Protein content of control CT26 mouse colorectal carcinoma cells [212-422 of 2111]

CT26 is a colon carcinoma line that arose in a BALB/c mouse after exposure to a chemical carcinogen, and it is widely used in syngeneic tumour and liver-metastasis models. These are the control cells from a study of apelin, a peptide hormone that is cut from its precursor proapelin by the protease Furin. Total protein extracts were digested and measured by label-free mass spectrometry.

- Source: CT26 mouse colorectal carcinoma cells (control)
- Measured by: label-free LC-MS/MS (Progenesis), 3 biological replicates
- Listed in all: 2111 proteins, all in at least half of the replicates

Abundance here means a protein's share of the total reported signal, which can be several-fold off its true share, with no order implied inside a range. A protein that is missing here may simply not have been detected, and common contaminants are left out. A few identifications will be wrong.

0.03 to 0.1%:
- Abce1 (ATP-binding cassette sub-family E member 1)
- Acat1 (Acetyl-CoA acetyltransferase, mitochondrial)
- Acat2 (Acetyl-CoA acetyltransferase, cytosolic)
- Aco2 (Aconitate hydratase, mitochondrial)
- Actn1 (Alpha-actinin-1)
- Actr3 (Actin-related protein 3)
- Adsl (Adenylosuccinate lyase)
- Aimp1 (Aminoacyl tRNA synthase complex-interacting multifunctional protein 1)
- Akr1b1 (Aldo-keto reductase family 1 member B1)
- Aldh18a1 (Delta-1-pyrroline-5-carboxylate synthase)
- Anxa4 (Annexin A4)
- Aprt (Adenine phosphoribosyltransferase)
- Arhgdib (Rho GDP-dissociation inhibitor 2)
- Arpc1b (Actin-related protein 2/3 complex subunit 1B)
- Arpc4 (Actin-related protein 2/3 complex subunit 4)
- Atp1a1/Atp4a/Atp1a3/… (Sodium/potassium-transporting ATPase subunit alpha-1)
- Atp5f1c (ATP synthase F(1) complex subunit gamma, mitochondrial)
- Atp5pd (ATP synthase peripheral stalk subunit d, mitochondrial)
- Atp5po (ATP synthase peripheral stalk subunit OSCP, mitochondrial)
- Atxn2l (Ataxin-2-like protein)
- Bsg (Basigin)
- Cand1 (Cullin-associated NEDD8-dissociated protein 1)
- Canx (Calnexin)
- Capn2 (Calpain-2 catalytic subunit)
- Caprin1 (Caprin-1)
- Cars1 (Cysteine--tRNA ligase, cytoplasmic)
- Cavin1 (Caveolae-associated protein 1)
- Cbx3 (Chromobox protein homolog 3)
- Cdc42 (Cell division control protein 42 homolog)
- Cdk1 (Cyclin-dependent kinase 1)
- Ckap4 (Cytoskeleton-associated protein 4)
- Copa (Coatomer subunit alpha)
- Cox4i1 (Cytochrome c oxidase subunit 4 isoform 1, mitochondrial)
- Cse1l (Exportin-2)
- Cstb (Cystatin-B)
- Cyb5r3 (NADH-cytochrome b5 reductase 3)
- Dars1 (Aspartate--tRNA ligase, cytoplasmic)
- Ddb1 (DNA damage-binding protein 1)
- Ddost (Dolichyl-diphosphooligosaccharide--protein glycosyltransferase 48 kDa subunit)
- Ddx39b (Spliceosome RNA helicase Ddx39b)
- Ddx3x/D1Pas1/Ddx4/… (ATP-dependent RNA helicase DDX3X)
- Dhx15/Dhx8 (ATP-dependent RNA helicase DHX15)
- Dhx9 (ATP-dependent RNA helicase A)
- Eef1d (Elongation factor 1-delta)
- Eftud2 (116 kDa U5 small nuclear ribonucleoprotein component)
- Ehd1 (EH domain-containing protein 1)
- Eif2a (Eukaryotic translation initiation factor 2A)
- Eif2s1 (Eukaryotic translation initiation factor 2 subunit 1)
- Eif3b (Eukaryotic translation initiation factor 3 subunit B)
- Eif3c (Eukaryotic translation initiation factor 3 subunit C)
- Eif3d (Eukaryotic translation initiation factor 3 subunit D)
- Eif3f (Eukaryotic translation initiation factor 3 subunit F)
- Eif3l (Eukaryotic translation initiation factor 3 subunit L)
- Eif3m (Eukaryotic translation initiation factor 3 subunit M)
- Eif4a3 (Eukaryotic initiation factor 4A-III)
- Eif4g1 (Eukaryotic translation initiation factor 4 gamma 1)
- Eif4h (Eukaryotic translation initiation factor 4H)
- Elavl1 (ELAV-like protein 1)
- Eno2 (Gamma-enolase)
- Eno3 (Beta-enolase)
- Erh (Enhancer of rudimentary homolog)
- Ezr/Crocc (Ezrin)
- Fubp1 (Far upstream element-binding protein 1)
- G3bp1 (Ras GTPase-activating protein-binding protein 1)
- G6pdx/G6pd2 (Glucose-6-phosphate 1-dehydrogenase X)
- Ganab (Neutral alpha-glucosidase AB)
- Gart (Trifunctional purine biosynthetic protein adenosine-3)
- Gdi2 (Rab GDP dissociation inhibitor beta)
- Glo1 (Lactoylglutathione lyase)
- Gmps (GMP synthase [glutamine-hydrolyzing])
- Got1 (Aspartate aminotransferase, cytoplasmic)
- Gsto1/Gsto2 (Glutathione S-transferase omega-1)
- H1-2/H1-1/H1-6 (Histone H1.2)
- H1-4 (Histone H1.4)
- Hdgf/Hdgfl3 (Hepatoma-derived growth factor)
- Hdlbp (Vigilin)
- Hnrnpa0 (Heterogeneous nuclear ribonucleoprotein A0)
- Hnrnpc (Heterogeneous nuclear ribonucleoproteins C1/C2)
- Hnrnpd (Heterogeneous nuclear ribonucleoprotein D0)
- Hnrnph1/Hnrnph2 (Heterogeneous nuclear ribonucleoprotein H)
- Hsd17b12 (Very-long-chain 3-oxoacyl-CoA reductase)
- Iars1 (Isoleucine--tRNA ligase, cytoplasmic)
- Ilf2 (Interleukin enhancer-binding factor 2)
- Immt (MICOS complex subunit Mic60)
- Ipo7 (Importin-7)
- Itgb1 (Integrin beta-1)
- Kars1/Lmtk2/Mtus2/… (Lysine--tRNA ligase)
- Khsrp (Far upstream element-binding protein 2)
- Lap3 (Cytosol aminopeptidase)
- Lars1 (Leucine--tRNA ligase, cytoplasmic)
- Lasp1 (LIM and SH3 domain protein 1)
- Lgals3 (Galectin-3)
- Lrpprc (Leucine-rich PPR motif-containing protein, mitochondrial)
- Lrrc59 (Leucine-rich repeat-containing protein 59)
- Mapre1 (Microtubule-associated protein RP/EB family member 1)
- Mars1 (Methionine--tRNA ligase, cytoplasmic)
- Matr3 (Matrin-3)
- Mcm2 (DNA replication licensing factor MCM2)
- Mcm3 (DNA replication licensing factor MCM3)
- Mcm4 (DNA replication licensing factor MCM4)
- Mcm5 (DNA replication licensing factor MCM5)
- Mcm6 (DNA replication licensing factor MCM6)
- Mcm7 (DNA replication licensing factor MCM7)
- Mdh1 (Malate dehydrogenase, cytoplasmic)
- Mrtfb/Il9 (Myocardin-related transcription factor B)
- Mtap (S-methyl-5'-thioadenosine phosphorylase)
- Mthfd1l (Monofunctional C1-tetrahydrofolate synthase, mitochondrial)
- Naca (Nascent polypeptide-associated complex subunit alpha)
- Nars1 (Asparagine--tRNA ligase, cytoplasmic)
- Nes (Nestin)
- Nme2 (Nucleoside diphosphate kinase B)
- Nolc1 (Nucleolar and coiled-body phosphoprotein 1)
- Nop2 (28S rRNA (cytosine-C(5))-methyltransferase)
- Nop56 (Nucleolar protein 56)
- Nop58 (Nucleolar protein 58)
- Ola1 (Obg-like ATPase 1)
- Oxct1 (Succinyl-CoA:3-ketoacid coenzyme A transferase 1, mitochondrial)
- Paics (Bifunctional phosphoribosylaminoimidazole carboxylase/phosphoribosylaminoimidazole succinocarboxamide synthetase)
- Park7 (Parkinson disease protein 7 homolog)
- Pck2/Pck1 (Phosphoenolpyruvate carboxykinase [GTP], mitochondrial)
- Pdcd6ip (Programmed cell death 6-interacting protein)
- Pdia4 (Protein disulfide-isomerase A4)
- Pdlim1 (PDZ and LIM domain protein 1)
- Por (NADPH--cytochrome P450 reductase)
- Ppa1 (Inorganic pyrophosphatase)
- Ppib (Peptidyl-prolyl cis-trans isomerase B)
- Ppid (Peptidyl-prolyl cis-trans isomerase D)
- Ppp2r1a (Serine/threonine-protein phosphatase 2A 65 kDa regulatory subunit A alpha isoform)
- Prdx3 (Thioredoxin-dependent peroxide reductase, mitochondrial)
- Prep (Prolyl endopeptidase)
- Prmt1 (Protein arginine N-methyltransferase 1)
- Prpf19 (Pre-mRNA-processing factor 19)
- Prpf8 (Pre-mRNA-processing-splicing factor 8)
- Psma2 (Proteasome subunit alpha type-2)
- Psma5 (Proteasome subunit alpha type-5)
- Psma6 (Proteasome subunit alpha type-6)
- Psma7/Psma8 (Proteasome subunit alpha type-7)
- Psmc4 (26S proteasome regulatory subunit 6B)
- Psmc6 (26S proteasome regulatory subunit 10B)
- Psmd3 (26S proteasome non-ATPase regulatory subunit 3)
- Rab11b/Rab11a/Rab25 (Ras-related protein Rab-11B)
- Rab7a (Ras-related protein Rab-7a)
- Rac3/Rac1/Rac2/… (Ras-related C3 botulinum toxin substrate 3)
- Ranbp1 (Ran-specific GTPase-activating protein)
- Rbmxl1/Rbmx (RNA binding motif protein, X-linked-like-1)
- Rcc2 (Protein RCC2)
- Rnh1 (Ribonuclease inhibitor)
- Rpl12/Bbs9/Ildr1 (Large ribosomal subunit protein uL11)
- Rpl17 (Large ribosomal subunit protein uL22)
- Rpl18a (Large ribosomal subunit protein eL20)
- Rpl22 (Large ribosomal subunit protein eL22)
- Rpl24 (Large ribosomal subunit protein eL24)
- Rpl29 (Large ribosomal subunit protein eL29)
- Rpl31 (Large ribosomal subunit protein eL31)
- Rpl32/Rpl32-ps (Large ribosomal subunit protein eL32)
- Rpl34 (Large ribosomal subunit protein eL34)
- Rpl38 (Large ribosomal subunit protein eL38)
- Rplp1 (Large ribosomal subunit protein P1)
- Rpn1 (Dolichyl-diphosphooligosaccharide--protein glycosyltransferase subunit 1)
- Rpn2 (Dolichyl-diphosphooligosaccharide--protein glycosyltransferase subunit 2)
- Rps23 (Small ribosomal subunit protein uS12)
- Rps24 (Small ribosomal subunit protein eS24)
- Rps26 (Small ribosomal subunit protein eS26)
- Rrm1 (Ribonucleoside-diphosphate reductase large subunit)
- Rsl1d1 (Ribosomal L1 domain-containing protein 1)
- Ruvbl1 (RuvB-like 1)
- Ruvbl2 (RuvB-like 2)
- S100a10 (Protein S100-A10)
- S100a6 (Protein S100-A6)
- Sec22b (Vesicle-trafficking protein SEC22b)
- Septin11/Septin14 (Septin-11)
- Septin2 (Septin-2)
- Serbp1 (SERPINE1 mRNA-binding protein 1)
- Serpinb6 (Serpin B6)
- Sf3b3 (Splicing factor 3B subunit 3)
- Slc25a4 (ADP/ATP translocase 1)
- Slc3a2 (Amino acid transporter heavy chain SLC3A2)
- Snrnp200 (U5 small nuclear ribonucleoprotein 200 kDa helicase)
- Snrpd2 (Small nuclear ribonucleoprotein Sm D2)
- Sod1 (Superoxide dismutase [Cu-Zn])
- Sptan1 (Spectrin alpha chain, non-erythrocytic 1)
- Sptbn1/Sptb (Spectrin beta chain, non-erythrocytic 1)
- Srm (Spermidine synthase)
- Srsf1 (Serine/arginine-rich splicing factor 1)
- Srsf3 (Serine/arginine-rich splicing factor 3)
- St13 (Hsc70-interacting protein)
- Strap (Serine-threonine kinase receptor-associated protein)
- Syncrip (Heterogeneous nuclear ribonucleoprotein Q)
- Taldo1 (Transaldolase)
- Tardbp (TAR DNA-binding protein 43)
- Tars1 (Threonine--tRNA ligase 1, cytoplasmic)
- Tmpo (Lamina-associated polypeptide 2, isoforms beta/delta/epsilon/gamma)
- Tnnc2/Calml3 (Troponin C, skeletal muscle)
- Top2a (DNA topoisomerase 2-alpha)
- Tpm3 (Tropomyosin alpha-3 chain)
- Tpm4 (Tropomyosin alpha-4 chain)
- Tpt1 (Translationally-controlled tumor protein)
- Trap1 (Heat shock protein 75 kDa, mitochondrial)
- Tubb4b (Tubulin beta-4B chain)
- Txndc5 (Thioredoxin domain-containing protein 5)
- Txnl1 (Thioredoxin-like protein 1)
- Ube2n/Ube2t (Ubiquitin-conjugating enzyme E2 N)
- Upf1 (Regulator of nonsense transcripts 1)
- Uqcrc2 (Cytochrome b-c1 complex subunit 2, mitochondrial)
- Usp14/Cfap157 (Ubiquitin carboxyl-terminal hydrolase 14)
- Vcl (Vinculin)
- Vdac1 (Non-selective voltage-gated ion channel VDAC1)
- Vdac3 (Non-selective voltage-gated ion channel VDAC3)
- Ywhab/Sfn (14-3-3 protein beta/alpha)
- Ywhah (14-3-3 protein eta)
- Ywhaq (14-3-3 protein theta)